Soluble egg antigen proteins of Schistosoma haematobium

Soluble egg antigen (SEA) is the water-soluble protein extract of schistosome eggs, widely used in immunology and diagnosis of schistosomiasis. Eggs of S. haematobium, the species behind urogenital schistosomiasis, were purified from the livers of infected mice, broken open and the soluble proteins digested in solution for mass spectrometry.

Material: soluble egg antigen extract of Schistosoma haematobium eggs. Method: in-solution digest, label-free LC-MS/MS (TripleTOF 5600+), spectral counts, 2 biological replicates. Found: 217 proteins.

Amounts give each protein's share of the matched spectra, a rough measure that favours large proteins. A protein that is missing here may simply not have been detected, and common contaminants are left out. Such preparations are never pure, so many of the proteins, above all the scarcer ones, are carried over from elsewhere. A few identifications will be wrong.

A0A095C5S5 (Taurocyamine kinase): 3.3%; HSPA8_1 (Heat shock cognate 71 kDa protein): 2.8%; MS3_00003581 (Histone H4): 2.5%; MS3_00007394 (Fructose-bisphosphate aldolase): 2.5%; PCK1 (phosphoenolpyruvate carboxykinase (GTP)): 2.4%; PRDX1_6 (Thioredoxin peroxidase): 2.2%; ENO1_1 (Enolase): 2.1%; A12_4 (Tegument antigen, variant 2): 2.1%; A2ML1 (C3 and PZP-like, alpha-2-macroglobulin domain containing 8): 2%; GSTM4_1 (glutathione transferase): 1.8%; TRX-2_3 (Thioredoxin): 1.8%; MS3_00000636 (Alpha-galactosidase): 1.8%; MS3_00010007 (Cathepsin B-like cysteine proteinase): 1.7%; MS3_08059 (Ferritin): 1.3%.
MS3_00004566 (Alpha-1,4 glucan phosphorylase): 1.2%; P4HB_1 (Protein disulfide-isomerase): 1.1%; TUBA3D_5 (Tubulin alpha chain): 1.1%; AKR1A1 (Alcohol dehydrogenase): 1.1%; MDH1_1 (Malate dehydrogenase): 1%; MS3_00004863 (Citrate synthase): 1%; GLIPR1L2_3 (GLI pathoproteinsis- 1 like 2): 0.94%; MS3_00010619 (Secretory glyco k5-like protein): 0.88%; P30113 (Glutathione S-transferase class-mu 28 kDa isozyme): 0.88%; MS3_05950 (16 kDa calcium-binding protein): 0.88%; ALDH1B1 (Aldehyde dehydrogenase X, mitochondrial): 0.88%; SPTAN1_2 (Spectrin alpha chain, non-erythrocytic 1, variant 2): 0.85%; MS3_00001796 (Aminopeptidase): 0.82%; MS3_00004080 (L-lactate dehydrogenase): 0.82%.
MDH2 (Malate dehydrogenase): 0.81%; COMTD1_6 (Catechol O-methyltransferase domain-containing protein 1): 0.8%; ACT1_1 (Actin, variant 2): 0.8%; MS3_00010312 (Glucose-6-phosphate isomerase): 0.77%; FABP7 (Fatty acid-binding protein): 0.75%; PRDX3_1 (Thioredoxin peroxidase): 0.72%; MS3_00002870 (Purine nucleoside phosphorylase): 0.72%; NME2 (nucleoside-diphosphate kinase): 0.72%; MS3_00006039 (Uncharacterized protein): 0.69%; TUB2_2 (Tubulin beta chain): 0.69%; AG8_2 (Severin): 0.66%; PGK1_1 (Phosphoglycerate kinase): 0.65%; TALDO1 (Transaldolase): 0.59%; TPI1_1 (Triosephosphate isomerase): 0.59%.
MS3_05911 (Dynein light chain): 0.59%; TARS1 (threonine--tRNA ligase): 0.59%; TXNRD2_1 (thioredoxin-disulfide reductase (NADPH)): 0.56%; MS3_00004460 (Uncharacterized protein): 0.56%; MS3_00007103 (NADH:ubiquinone oxidoreductase intermediate-associated protein 30 domain-containing protein): 0.56%; PGM2 (Phosphoglucomutase-2): 0.53%; ANXA13_1 (Annexin): 0.53%; MS3_00002958 (Glycogen debranching enzyme): 0.53%; HSPA5_1 (Endoplasmic reticulum chaperone BiP): 0.52%; SPA2_1 (Component of the polarisome): 0.52%; MS3_00003001 (Calreticulin): 0.52%; MS3_08945 (Dipeptidyl peptidase 3): 0.5%; LMNB2_1 (Lamin A C): 0.49%; MS3_00010409 (Uncharacterized protein): 0.48%.
FKBP5_1 (peptidylprolyl isomerase): 0.46%; PRDX1_2 (thioredoxin-dependent peroxiredoxin): 0.46%; UBQ1 (Polyubiquitin-A): 0.45%; MS3_00001994 (transketolase): 0.45%; PYC1_1 (Pyruvate carboxylase): 0.45%; HIST2H2BF (Histone H2B): 0.45%; CBR3_1 (carbonyl reductase (NADPH)): 0.43%; HSPD1_1 (60 kDa heat shock protein, mitochondrial): 0.43%; MS3_00009371 (Dyp-type peroxidase C-terminal domain-containing protein): 0.43%; MS3_00010182 (Uncharacterized protein): 0.42%; GLOBIN3 (Globin-3): 0.42%; MS3_00007011 (Paramyosin): 0.42%; MS3_00008812 (Alpha-galactosidase): 0.42%; MS3_00004666 (EF-hand domain-containing protein): 0.39%.
MS3_09086 (glycogenin glucosyltransferase): 0.39%; SOD1 (Superoxide dismutase): 0.39%; MS3_00010875 (Leishmanolysin-like peptidase): 0.38%; ATP5F1A_1 (ATP synthase subunit alpha): 0.38%; GAPDH2_1 (Glyceraldehyde-3-phosphate dehydrogenase): 0.38%; MS3_03977 (14-3-3 protein 1): 0.37%; MS3_01364 (Tropomyosin): 0.37%; PPA2_2 (Inorganic pyrophosphatase): 0.36%; HSPA4L_1 (Heat shock 70 kDa protein 4L, variant 3): 0.36%; MS3_10002 (Alpha-galactosidase): 0.36%; MS3_07294 (GLIPR1-like protein 1): 0.36%; MS3_00011172 (Cytochrome c): 0.33%; MYH15 (Myosin heavy chain): 0.33%; HSPA9_1 (Stress-70 protein, mitochondrial, variant 4): 0.33%.
MS3_00010223 (Calpain): 0.33%; PDIA3_1 (Protein disulfide-isomerase): 0.32%; EEF1A1_1 (Elongation factor 1-alpha): 0.32%; MS3_00006363 (Dihydrolipoyl dehydrogenase): 0.32%; MS3_10186 (IPSE/alpha-1): 0.32%; MS3_01764 (Tropomyosin-2): 0.3%; TPPP2 (Tubulin polymerization-promoting protein family member 2): 0.3%; PGAM2 (phosphoglycerate mutase (2,3-diphosphoglycerate-dependent)): 0.3%; GPD1L_6 (Glycerol-3-phosphate dehydrogenase): 0.3%; FUCA1_1 (alpha-L-fucosidase): 0.29%; GLIPR1L1_7 (GLIPR1-like protein 1): 0.29%; NPEPL1_1 (Aminopeptidase npepl1): 0.29%; SPTBN1_2 (Spectrin beta chain, non-erythrocytic 1): 0.29%; WDR1_1 (WD repeat-containing protein 1): 0.29%.
MS3_08937 (Pyruvate kinase): 0.27%; PSMA6_2 (Proteasome subunit alpha type-6): 0.27%; MS3_00005741 (Ornithine aminotransferase): 0.27%; MS3_00002086 (Antigen Sm21.7): 0.26%; MS3_00010012 (Uncharacterized protein): 0.26%; MS3_00008015 (Hypoxanthine phosphoribosyltransferase): 0.26%; STIP1 (Stress-induced-phosphoprotein 1): 0.26%; MS3_00005188 (Dentin sialophosphoprotein-like): 0.26%; GLUD1_1 (Glutamate dehydrogenase): 0.26%; MS3_00009274 (Major vault protein): 0.26%; MS3_00000424 (Uncharacterized protein): 0.26%; MS3_04225 (Aspartate aminotransferase): 0.25%; HSP83_4 (Heat shock protein 83): 0.23%; MS3_04449 (Adenosylhomocysteinase): 0.23%.
TCP1A_1 (T-complex protein 1 subunit alpha): 0.23%; PRKAR2B_3 (cAMP-dependent protein kinase type II regulatory subunit): 0.23%; UBA7 (E1 ubiquitin-activating enzyme): 0.23%; G6PD_1 (Glucose-6-phosphate 1-dehydrogenase): 0.22%; PARK7 (Protein DJ-1): 0.22%; GLOD4 (Glyoxalase domain-containing protein 4): 0.2%; MS3_00011167 (Uncharacterized protein): 0.2%; ACO2_1 (Aconitate hydratase, mitochondrial): 0.2%; MS3_00001879 (Histone H2A): 0.2%; PAPSS2 (Bifunctional 3'-phosphoadenosine 5'-phosphosulfate synthase): 0.2%; MS3_00008994 (Uncharacterized protein): 0.2%; PLS1_2 (Phospholipid scramblase 1, variant 2): 0.2%; MS3_00006172 (P-type domain-containing protein): 0.2%; PSMA4_1 (Proteasome subunit alpha type): 0.19%.
MS3_04646 (omega-amidase): 0.19%; MS3_11087 (Ribonuclease S-7): 0.17%; ACTIN1_2 (Actin-1): 0.17%; WARS1_1 (Tryptophan--tRNA ligase, cytoplasmic): 0.17%; EEF1G (Elongation factor 1-gamma): 0.17%; UGP2_1 (UTP--glucose-1-phosphate uridylyltransferase): 0.17%; MS3_05026 (Cofilin): 0.17%; GOT1 (Aspartate aminotransferase): 0.17%; MS3_00003528 (Pyruvate dehydrogenase E1 component subunit alpha): 0.17%; MS3_04285 (Peptidyl-prolyl cis-trans isomerase): 0.17%; UQCRC1_1 (Mitochondrial-processing peptidase subunit beta): 0.17%; MS3_00001939 (Rootletin): 0.17%; MS3_08361 (Elongation factor 2): 0.17%; MS3_00592 (Ankyrin-3): 0.16%.
MS3_09735 (Extracellular ribonuclease LE): 0.16%; MS3_00001800 (Aminopeptidase): 0.16%; CAPN9_7 (Calpain 2, (M II) large subunit): 0.16%; MS3_00547 (Uridylate-specific endoribonuclease): 0.16%; UPP1 (Uridine phosphorylase 1): 0.16%; MS3_00002223 (Glycine amidinotransferase): 0.16%; CCT3 (T-complex protein 1 subunit gamma): 0.16%; BPNT1_1 (3'(2'),5'-bisphosphate nucleotidase 1): 0.16%; MS3_09994 (phosphoglucomutase (alpha-D-glucose-1,6-bisphosphate-dependent)): 0.16%; FTH1_3 (Ferritin): 0.16%; HSPE1 (10 kDa heat shock protein, mitochondrial): 0.16%; MS3_00002253 (Adenylosuccinate synthetase): 0.16%; MS3_00011117 (Kinase): 0.16%; MS3_03814 (EF-hand domain-containing protein 1): 0.16%.
PSMB2 (Proteasome subunit beta): 0.14%; MS3_00003920 (vesicle-fusing ATPase): 0.14%; MS3_00004093 (Adenylosuccinate lyase): 0.14%; MS3_09682 (Thioredoxin, mitochondrial): 0.14%; CCT5_1 (T-complex protein 1 subunit epsilon): 0.14%; MS3_00009209 (Metallo-beta-lactamase domain-containing protein): 0.14%; MS3_05530 (Rab GDP dissociation inhibitor): 0.14%; MS3_08884 (Beta-hexosaminidase): 0.13%; EEF1B2_1 (Elongation factor 1-beta): 0.13%; CHD1_1 (Transcriptional regulator, variant 4): 0.13%; MS3_00010877 (Leishmanolysin-like peptidase): 0.13%; HPRT1_1 (Hypoxanthine phosphoribosyltransferase): 0.13%; HYOU1_1 (Hypoxia up-regulated protein 1): 0.13%; DNAJA4_1 (DnaJ (Hsp40), sub A, member 4): 0.13%.
TXNL1_1 (Thioredoxin-like protein 1, variant 2): 0.13%; MS3_00015 (Endopeptidase Clp): 0.13%; MS3_07240 (Putative cyclin-H): 0.13%; MS3_05552 (GLIPR1-like protein 1): 0.13%; MS3_03301 (H(+)-transporting two-sector ATPase): 0.13%; MS3_00006003 (dTMP kinase): 0.13%; SARS1 (serine--tRNA ligase): 0.13%; MS3_00001511 (Interleukin-4 inducing immunoglobulin-binding domain-containing protein): 0.13%; MS3_08519 (cAMP-dependent protein kinase type II regulatory subunit): 0.13%; PSMA7L_1 (Proteasome subunit alpha type): 0.13%; MS3_00006183 (Uncharacterized protein): 0.13%; CAT2_1 (Carnitine O-acetyltransferase mitochondrial, variant 2): 0.13%; MS3_10294 (Egg protein CP391S-like protein): 0.13%; ARG2 (Fucosyltransferase): 0.13%.
CCAR1_3 (Cell division cycle and apoptosis regulator protein 1): 0.1%; MS3_00002857 (S-methyl-5'-thioadenosine phosphorylase): 0.1%; MS3_00183 (Uncharacterized protein): 0.1%; MS3_00004059 (Adenine phosphoribosyltransferase): 0.1%; NIF3L1_1 (NIF3-like protein 1): 0.1%; CCT6A_1 (T-complex protein 1 subunit zeta, variant 3): 0.1%; PSMB1 (Proteasome subunit beta): 0.1%; MS3_08024 (Cathepsin B-like cysteine proteinase): 0.1%; MS3_00005799 (Calponin-homology (CH) domain-containing protein): 0.096%; H2AFY2 (Histone H2A): 0.096%; MYL9_1 (Myosin regulatory light polypeptide 9, variant 2): 0.096%; MS3_00007097 (Uncharacterized protein): 0.096%; MS3_00009473 (Uncharacterized protein): 0.096%; EIF4E (Translation initiation factor eIF4E, variant 2): 0.096%.
MS3_04887 (UDP-glucose 4-epimerase): 0.096%; MS3_00005129 (Glucosidase II subunit alpha): 0.096%; MS3_07403 (Glutamine synthetase): 0.096%; PSMB4_1 (Proteasome subunit beta): 0.096%; MS3_06765 (Prefoldin subunit 3): 0.096%; EPS8_2 (Epidermal growth factor receptor pathway substrate 8, variant 3): 0.096%; MS3_00004238 (2-oxoglutarate dehydrogenase complex component E1): 0.096%; MS3_04778 (Phosphoglycerate kinase): 0.096%; MS3_00009285 (Galectin domain-containing protein): 0.096%; MS3_00003226 (hydroxyacylglutathione hydrolase): 0.096%; NUDT9_1 (ADP-ribose pyrophosphatase, mitochondrial, variant 3): 0.096%; PSMA5_1 (Proteasome subunit alpha type): 0.096%; MS3_00005822 (Dipeptidyl peptidase 1): 0.096%; MS3_00006604 (Quinolinate phosphoribosyl transferase C-terminal domain-containing protein): 0.096%.
RRM2 (ribonucleoside-diphosphate reductase): 0.096%; MS3_00004035 (Ig-like domain-containing protein): 0.096%; KCNC4_3 (Potassium voltage-gated channel sub C member 4): 0.096%; MS3_01692 (Phosphomannomutase): 0.092%; ME1_1 (NADP-dependent malic enzyme): 0.092%; AGO2_4 (Protein argonaute-2): 0.092%; MS3_00008780 (EF-hand domain-containing protein): 0.092%.

Taurocyamine kinase, the phosphagen kinase that trematodes such as schistosomes use in place of creatine kinase, tops the list, followed by chaperones and energy-metabolism enzymes such as aldolase, PEPCK and enolase. Antioxidant proteins (thioredoxin peroxidases, thioredoxin, glutathione transferases) are prominent. A GLIPR1-like protein of the SCP/TAPS family and a cathepsin B-like protease are among the more abundant parasite antigens.